## vps27 (Vacuolar protein sorting-associated protein 27) in Neurospora crassa

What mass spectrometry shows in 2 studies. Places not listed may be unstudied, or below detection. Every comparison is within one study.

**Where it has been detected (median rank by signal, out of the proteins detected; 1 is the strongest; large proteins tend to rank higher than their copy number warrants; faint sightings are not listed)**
mycelium [no. 1700 of 3600 (1 study)]
cultured cells [no. 1500 of 2800 (1 study)]
conidia [no. 2200 of 3600 (1 study)]